Title: BABAM1 BRISC and BRCA1-A complex member 1 in Homo sapiens (entries 1 to 290 of 581)

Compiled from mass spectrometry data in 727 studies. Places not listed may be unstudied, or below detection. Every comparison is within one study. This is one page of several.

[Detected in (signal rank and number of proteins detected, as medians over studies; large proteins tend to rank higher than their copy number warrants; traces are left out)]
SK-HEP-1 cells [#730 of 3600 (1 study)]
JJN-3 cells [#1200 of 8400 (1 study)]
C3A cells [#830 of 3400 (1 study)]
NCI-H929 cells [#1500 of 8500 (1 study)]
lung tumor [#1500 of 6600 (3 studies, 1100 to 2000)]
SEM cells [#1800 of 8100 (1 study)]
MAST109 cells [#1900 of 8700 (1 study)]
BeWo b30 cells [#1300 of 4000 (1 study)]
KCNR cells [#2000 of 8700 (1 study)]
1321N1 cells [#2200 of 11000 (1 study)]
T-REx-293 cells [#2000 of 8900 (1 study)]
B cells [#1500 of 4900 (2 studies, 1400 to 1600)]
mobilized peripheral blood CD34+ cells [#2000 of 8300 (1 study)]
lymphoma cell lines [#2100 of 9100 (1 study)]
TEX cells [#1800 of 6800 (1 study)]
RCC4 cells [#1800 of 6300 (1 study)]
HFFF-TERT fibroblasts (Homo sapiens with human cytomegalovirus) [#1700 of 5800 (1 study)]
Hs 578T cells [#1700 of 5500 (1 study)]
Mast97 cells [#2200 of 8700 (1 study)]
leukemic stem/progenitor cells [#2100 of 7800 (1 study)]
LPS141 cells [#1900 of 6600 (1 study)]
cultured breast cell line [#2000 of 6900 (1 study)]
VL-17A cells [#1900 of 6100 (1 study)]
A2780 cells [#2100 of 7300 (3 studies, 1900 to 3400)]
Kasumi-1 cells [#1600 of 4200 (3 studies, 1500 to 2500)]
cholangiocytes [#2200 of 7500 (1 study)]
kidney tubular epithelial cells [#2500 of 9200 (1 study)]
MV4-11 cells [#2100 of 6300 (6 studies, 1700 to 4100)]
U-87 MG cells [#2300 of 7900 (2 studies, 2300 to 2400)]
H4 cells [#1900 of 5100 (1 study)]
prostate cancer cells [#2600 of 9600 (1 study)]
SK-MEL-2 cells [#2200 of 6600 (1 study)]
NLF cells [#1600 of 3600 (1 study)]
prostate cancer organoids [#2300 of 7100 (1 study)]
HMy2.C1R cells [#2400 of 7700 (1 study)]
SH-SY5Y cells [#2400 of 7500 (13 studies, middle half 1800 to 3400)]
IMR-90 cells [#2400 of 7500 (1 study)]
NBL-S cells [#1800 of 3900 (1 study)]
Jurkat cells [#2300 of 6500 (13 studies, middle half 2000 to 2600)]
stem cell-derived islets [#2000 of 4700 (1 study)]
D283 Med cells [#2800 of 9600 (1 study)]
umbilical vein endothelial cells [#2200 of 5900 (3 studies, 2200 to 3600)]
SK-MEL-28 cells [#3000 of 11000 (1 study)]
white matter [#2400 of 6900 (1 study)]
trophoblast stem cells [#2100 of 5200 (2 studies, 1900 to 2400)]
KM12SM cells [#2400 of 6700 (1 study)]
SK-MEL-239 cells [#2000 of 4700 (1 study)]
MEG-01 cells [#2500 of 7300 (2 studies, 2400 to 2700)]
Patu-T cells [#1600 of 2800 (1 study)]
EGI-1 cells [#2300 of 5800 (1 study)]
lentoid bodies [#2800 of 8700 (1 study)]
GSC456 glioblastoma stem cells [#2500 of 7000 (1 study)]
memory T cells [#2200 of 5500 (1 study)]
melanoma [#2600 of 7300 (3 studies, 2200 to 4500)]
WM-266-4 cells [#1500 of 2500 (1 study)]
BJ-5ta cells [#2400 of 6400 (1 study)]
RKO cells [#2500 of 7000 (5 studies, 2500 to 3400)]
bone marrow plasma cells [#2300 of 5900 (1 study)]
CD8+ T cells [#1600 of 2900 (1 study)]
ovarian clear cell carcinoma cells [#2400 of 6100 (1 study)]
SiHa cells (Homo sapiens with Human papillomavirus type 16) [#1900 of 3900 (1 study)]
hippocampus [#2000 of 4100 (2 studies, 1400 to 2500)]
HEK293T cells (Homo sapiens with Severe acute respiratory syndrome coronavirus 2) [#2200 of 5200 (1 study)]
dermal microvascular endothelial cells [#2500 of 6700 (2 studies)]
telencephalic organoids [#2400 of 5900 (1 study)]
HL-60 cells [#2400 of 5800 (2 studies, 1700 to 3000)]
AML cells [#2400 of 6000 (3 studies, 1800 to 3100)]
cerebral cortex [#2400 of 6200 (2 studies, 2400 to 2500)]
naive pluripotent stem cells [#2000 of 4300 (1 study)]
MD55A3 cells [#2700 of 7700 (1 study)]
SaOS-2 cells [#2300 of 5400 (2 studies, 1300 to 3200)]
hTERT RPE-1 cells [#2800 of 7800 (2 studies, 2700 to 2800)]
pericytes (Homo sapiens with Severe acute respiratory syndrome coronavirus 2) [#2500 of 6500 (1 study)]
monocytes [#1800 of 3400 (2 studies, 1700 to 2000)]
platelets [#1900 of 3500 (3 studies, 1600 to 2400)]
pericytes (Homo sapiens with Human immunodeficiency virus 1 with Severe acute respiratory syndrome coronavirus 2) [#2600 of 6500 (1 study)]
mammary xenograft tumor (Homo sapiens with Mus musculus) [#2900 of 8100 (1 study)]
OCI-AML5 cells [#2400 of 5900 (1 study)]
brain [#2200 of 4700 (3 studies, 1400 to 2900)]
left ventricle [#2500 of 6200 (3 studies, 2100 to 2600)]
OPM-2 cells [#2900 of 8100 (1 study)]
A431 cells [#2900 of 7900 (3 studies, 2800 to 4900)]
AsPC-1 cells [#2400 of 5300 (2 studies, 2300 to 2400)]
chronic lymphocytic leukemia cells [#2100 of 4000 (2 studies, 1300 to 2800)]
BJ fibroblasts [#1600 of 2500 (1 study)]
PC-3 cells [#2700 of 6900 (7 studies, 1900 to 3500)]
KM12C cells [#2700 of 6800 (1 study)]
Mono-Mac-6 cells [#2500 of 6000 (1 study)]
brain organoids (Homo sapiens with Oropouche virus) [#2400 of 5200 (1 study)]
valve interstitial cells [#2900 of 7600 (1 study)]
SW620 cells [#2700 of 6800 (3 studies, 2600 to 3500)]
CD34+ hematopoietic stem/progenitor cells [#2800 of 7000 (1 study)]
SNU-387 cells [#2600 of 6300 (2 studies, 880 to 4400)]
NCI-H2030 cells [#2500 of 5600 (2 studies, 1700 to 3300)]
HK-2 cells [#2300 of 4600 (2 studies, 1900 to 2600)]
MelJuSo cells [#2700 of 6700 (1 study)]
blood [#1900 of 3400 (1 study)]
SIG-M5 cells [#2600 of 5800 (1 study)]
liver endothelial cells [#3100 of 8400 (1 study)]
iPSC-derived neural cells [#3100 of 8300 (1 study)]
U1 cells (Homo sapiens with Human immunodeficiency virus 1) [#2700 of 6400 (1 study)]
aortic endothelial cells [#3100 of 8600 (1 study)]
SCC13 cells [#2200 of 4400 (1 study)]
pluripotent stem cells [#2500 of 5600 (1 study)]
OKF6/TERT1 cells [#2200 of 4100 (1 study)]
SK-N-BE(2) cells [#2700 of 6600 (2 studies, 2000 to 3400)]
HaCaT cells (Homo sapiens with Human alphaherpesvirus 1) [#2600 of 5800 (1 study)]
neutrophils [#2200 of 4100 (2 studies, 2000 to 2400)]
THP-1 cells [#2700 of 6100 (10 studies, middle half 2100 to 3200)]
mature monocyte-derived dendritic cells (Homo sapiens with human herpesvirus 1) [#2100 of 3800 (1 study)]
gingival fibroblasts (Homo sapiens with Human alphaherpesvirus 1) [#2500 of 5200 (1 study)]
endothelial colony forming cells [#3100 of 8300 (1 study)]
synovial fibroblasts [#2200 of 4100 (2 studies, 1500 to 2900)]
pancreatic stellate cells [#2200 of 4200 (1 study)]
Merkel cell carcinoma xenograft tumor (Homo sapiens with Mus musculus) [#3500 of 11000 (1 study)]
tumor [#2700 of 6200 (1 study)]
peripheral blood mononuclear cells [#2700 of 6100 (4 studies, 1200 to 3400)]
renal proximal tubular epithelial cells (Homo sapiens with BK polyomavirus) [#3000 of 7500 (1 study)]
NALM-6 cells [#3100 of 8100 (1 study)]
medulloblastoma [#3000 of 7700 (2 studies, 2700 to 3300)]
MO3.13 cells [#1900 of 3200 (1 study)]
subcutaneous adipose tissue [#2400 of 4800 (2 studies, 1700 to 3100)]
KG-1a cells [#2700 of 6000 (1 study)]
ovarian tumor [#3000 of 7300 (3 studies, 2600 to 4000)]
skin-derived mast cells [#2200 of 4100 (1 study)]
breast [#3000 of 7300 (1 study)]
cartilage chondrocytes [#1900 of 3100 (1 study)]
cardiac endothelial cells [#3200 of 8400 (1 study)]
tear fluid [#2000 of 3200 (2 studies, 1900 to 2100)]
U937 cells [#2600 of 5400 (6 studies, 1700 to 2800)]
MM.1S cells [#2700 of 5900 (7 studies, 880 to 3000)]
renal proximal tubular epithelial cells [#3000 of 7500 (1 study)]
DAOY cells [#2700 of 5900 (2 studies, 2400 to 3000)]
colon submucosa/wall [#1900 of 3000 (1 study)]
QBI-293 cells [#2900 of 7000 (1 study)]
embryonic stem cells [#3200 of 8100 (4 studies, 2500 to 4200)]
naive T cells [#2600 of 5400 (1 study)]
cancer-associated fibroblasts [#2900 of 6700 (2 studies, 2400 to 3300)]
THP-1 cells (Homo sapiens with Semliki Forest virus) [#2500 of 4900 (1 study)]
A375 cells [#2700 of 6000 (12 studies, middle half 2200 to 3700)]
CD4+CCR6+ T cells [#2500 of 5000 (1 study)]
MOLM-13 cells [#3100 of 7600 (2 studies, 2700 to 3500)]
brain endothelial cells [#3300 of 8500 (1 study)]
kidney endothelial cells [#3300 of 8500 (1 study)]
differentiated neural progenitor cells [#2700 of 5900 (1 study)]
blood outgrowth endothelial cells [#3300 of 8300 (1 study)]
iPSC-derived neurons [#3000 of 6900 (5 studies, 1900 to 3900)]
cortical organoids [#2600 of 5400 (2 studies, 2000 to 3300)]
LP-1 cells [#3200 of 8100 (1 study)]
KMS-34 cells [#2400 of 4700 (1 study)]
BT-474 cells [#3200 of 8000 (2 studies, 2100 to 4300)]
iPSC-derived microglia [#2900 of 6700 (2 studies, 2600 to 3200)]
293T cells (Homo sapiens with Severe acute respiratory syndrome coronavirus 2) [#3100 of 7600 (1 study)]
H460 cells [#2900 of 6500 (1 study)]
HBEC3-KT cells [#2500 of 4600 (1 study)]
293T cells [#3100 of 7600 (1 study)]
lung endothelial cells [#3300 of 8500 (1 study)]
HFFF-TERT fibroblasts (Homo sapiens with Human betaherpesvirus 5) [#3000 of 7000 (2 studies, 2600 to 3400)]
U2OS cells [#3000 of 6700 (10 studies, middle half 2600 to 3700)]
EOL-1 cells [#2800 of 5900 (1 study)]
neural progenitor cells [#3100 of 7300 (3 studies, 2900 to 4000)]
LNCaP AI cells [#3000 of 6700 (1 study)]
CD3+ T cells [#2000 of 3100 (1 study)]
22Rv1 cells [#2800 of 6000 (5 studies, 2400 to 4100)]
PL-21 cells [#2800 of 5700 (1 study)]
ML-2 cells [#2800 of 5800 (1 study)]
PANC-1 cells [#3100 of 7200 (4 studies, 2800 to 4200)]
MCF-7 cells [#2900 of 6100 (18 studies, middle half 2300 to 3700)]
luminal progenitor cells [#2800 of 5800 (1 study)]
ME-1 cells [#2800 of 5800 (1 study)]
skin tumor [#3000 of 6500 (1 study)]
OCI-AML3 cells [#2900 of 6000 (1 study)]
Panc 10.05 cells [#2700 of 5500 (1 study)]
foreskin fibroblasts [#3100 of 7200 (1 study)]
Ramos cells [#3000 of 6600 (3 studies, 2500 to 4100)]
Ewing sarcoma cells [#3200 of 7300 (1 study)]
iPSC-derived macrophages [#3100 of 7200 (2 studies, 3100 to 3200)]
organotypic epidermis [#3000 of 6700 (1 study)]
iPSC-derived cardiomyocytes [#2900 of 6200 (3 studies, 2600 to 3200)]
skin mast cells [#2000 of 2900 (1 study)]
SW480 cells [#3200 of 7400 (6 studies, 2500 to 3800)]
monocyte-derived mature dendritic cells [#2300 of 3900 (1 study)]
MCF10A cells [#3200 of 7300 (4 studies, 1900 to 3800)]
mature monocyte-derived dendritic cells (Homo sapiens with human herpesvirus 2) [#2300 of 3800 (1 study)]
SK-OV-3 cells [#2500 of 4400 (2 studies, 2000 to 2900)]
cardiac fibroblasts [#2300 of 3900 (1 study)]
mature monocyte-derived dendritic cells [#2300 of 3800 (1 study)]
RC-K8 cells [#3300 of 7800 (1 study)]
LM2 cells [#3200 of 7400 (1 study)]
induced pluripotent stem cells [#3300 of 7800 (12 studies, middle half 2700 to 3900)]
embryoid bodies [#3200 of 7200 (1 study)]
prefrontal cortex [#3500 of 8500 (1 study)]
MDA-MB-231 cells [#2800 of 5700 (21 studies, middle half 2200 to 3500)]
medulloblastoma tumor [#3400 of 8300 (1 study)]
stratum corneum [#2200 of 3500 (1 study)]
pericytes [#3000 of 6500 (1 study)]
H9 embryonic stem cells [#2500 of 4600 (1 study)]
soleus muscle [#2200 of 3600 (1 study)]
mesenchymal stem cells [#3100 of 6900 (2 studies, 2800 to 3500)]
AML blasts [#2900 of 5800 (2 studies, 2500 to 3200)]
H1299 cells [#3300 of 7500 (2 studies, 2600 to 4000)]
AC16 cells [#3000 of 6500 (2 studies, 3000 to 3100)]
pancreatic duct-like organoids [#2700 of 5000 (2 studies, 2200 to 3100)]
monocyte-derived mature dendritic cells (Homo sapiens with Human alphaherpesvirus 1) [#2400 of 3900 (1 study)]
MDA-MB-415 cells [#2400 of 4000 (1 study)]
K562 cells [#3100 of 6500 (18 studies, middle half 2300 to 3400)]
iPSC-derived astrocytes (Homo sapiens with JC polyomavirus) [#3300 of 7600 (1 study)]
articular chondrocytes [#3200 of 7200 (1 study)]
neural stem cells [#3500 of 8400 (2 studies, 2400 to 4500)]
OCI-Ly1 cells [#3400 of 7900 (1 study)]
MDA-MB-468 cells [#3500 of 8800 (2 studies, 3100 to 4000)]
bone marrow mesenchymal stromal cells [#2600 of 4800 (2 studies, 2500 to 2800)]
monocyte-derived mature dendritic cells (Homo sapiens with Human alphaherpesvirus 2) [#2400 of 3900 (1 study)]
SW1990 cells [#3200 of 7000 (1 study)]
PSN1 cells [#3600 of 8900 (1 study)]
HEK293T cells [#2900 of 5700 (34 studies, middle half 2300 to 3500)]
MIA PaCa-2 cells [#3000 of 6100 (8 studies, middle half 2800 to 3100)]
2102Ep cells [#2200 of 3200 (1 study)]
bronchoalveolar lavage fluid [#2600 of 4600 (1 study)]
colon cancer cells [#3000 of 6100 (1 study)]
NCI-H838 cells [#2200 of 3100 (1 study)]
THP-1 macrophages [#2900 of 5500 (6 studies, 2200 to 3900)]
OCI-AML2 cells [#3000 of 6100 (1 study)]
HEK293 cells [#3200 of 7000 (34 studies, middle half 2500 to 3700)]
SK-N-SH cells [#2200 of 3300 (1 study)]
iPSC-derived neuronal cells [#3400 of 7600 (1 study)]
NB1 cells [#3500 of 8300 (2 studies, 2900 to 4100)]
SCC61 cells [#2200 of 3300 (1 study)]
CD4+ T cells [#3400 of 7700 (2 studies, 3100 to 3700)]
lung microvascular endothelial cells [#2600 of 4600 (1 study)]
PLB-985 cells [#3000 of 5900 (1 study)]
SUM159PT cells [#3100 of 6400 (3 studies, 2600 to 3500)]
urothelial cells (Homo sapiens with BK polyomavirus) [#3400 of 7500 (1 study)]
iPSC-derived midbrain dopaminergic neurons [#3200 of 6800 (2 studies, 3100 to 3300)]
pancreatic cancer cell lines [#2300 of 3500 (1 study)]
SNU-C5 cells (Homo sapiens with Escherichia coli) [#3700 of 9100 (1 study)]
MM6 cells [#3000 of 5900 (1 study)]
Ewing sarcoma xenograft tumors (Homo sapiens with Mus musculus) [#2900 of 5600 (1 study)]
placenta barrier model [#3300 of 7000 (1 study)]
KM12 cells [#3200 of 6700 (1 study)]
fibroblasts (Homo sapiens with human cytomegalovirus) [#3200 of 6600 (1 study)]
granulosa cells [#2700 of 4600 (1 study)]
SNU-C5 cells [#3500 of 8000 (1 study)]
giant cell tumor of bone cells [#3300 of 7000 (1 study)]
RPMI-8226 cells [#3100 of 6200 (2 studies, 2900 to 3300)]
RERF-LC-KJ cells [#2200 of 3300 (1 study)]
osteosarcoma cells [#3300 of 7100 (1 study)]
urothelial cells [#3400 of 7500 (1 study)]
SK-N-SH cells (Homo sapiens with West Nile virus) [#2200 of 3200 (1 study)]
AMO-1 cells [#2900 of 5300 (1 study)]
KG-1 cells [#3100 of 6000 (1 study)]
BT40 cells [#2700 of 4600 (1 study)]
ACHN cells [#2300 of 3400 (1 study)]
pancreatic neuroendocrine neoplasm [#3300 of 7000 (1 study)]
NB4 cells [#3100 of 6000 (1 study)]
synovial membrane [#3300 of 7000 (1 study)]
iPSC-derived retinal pigment epithelium [#3500 of 7600 (1 study)]
induced regulatory T cells [#2300 of 3500 (1 study)]
OV81.2 cells [#3400 of 7200 (1 study)]
A-498 cells [#3400 of 7400 (1 study)]
GP2d cells [#3100 of 6200 (1 study)]
retinal pigment epithelium [#3400 of 7100 (1 study)]
MNT-1 cells [#3100 of 5800 (2 studies, 2000 to 4200)]
HEK293 Flp-In cells [#3700 of 8400 (1 study)]
glioma stem cells [#3700 of 8500 (2 studies, 2700 to 4700)]
aortic smooth muscle cells [#2900 of 5300 (1 study)]
ARPE-19 cells [#3300 of 6600 (2 studies, 2600 to 3900)]
HT-1080 cells [#2900 of 5000 (5 studies, 1400 to 3300)]
SKOV3-IP1 cells [#3200 of 6300 (1 study)]
NT2-D1 cells [#2800 of 4800 (1 study)]
bronchial epithelial cells [#3000 of 5500 (1 study)]
HFFF2 cells [#3300 of 6700 (1 study)]
Calu-3 cells (Homo sapiens with Severe acute respiratory syndrome coronavirus 2) [#3500 of 7400 (3 studies, 3300 to 4100)]
Flp-In 293 cells [#3500 of 7700 (1 study)]
BxPC-3 cells [#2400 of 3400 (1 study)]
breast tumor [#3100 of 5800 (2 studies, 2900 to 3200)]
premotor cortex [#2500 of 3700 (1 study)]
BEAS-2B cells [#2900 of 5100 (2 studies, 1300 to 4500)]
LNCaP cells [#3300 of 6600 (3 studies, 1100 to 4400)]
testis [#3100 of 5700 (1 study)]
esophagus [#3200 of 6000 (1 study)]
dermal fibroblasts [#3200 of 6100 (4 studies, 2200 to 4300)]
dental pulp stem cells [#2700 of 4400 (1 study)]
dermal lymphatic endothelial cells [#2800 of 4600 (1 study)]
skin fibroblasts [#2600 of 4100 (5 studies, 1500 to 4000)]
peripheral blood leukocytes [#2600 of 4100 (1 study)]
143B cells [#2800 of 4500 (1 study)]
LOUCY cells [#2500 of 3600 (1 study)]
UM-UC-3 cells [#3000 of 5200 (1 study)]
myocardium [#3200 of 6000 (1 study)]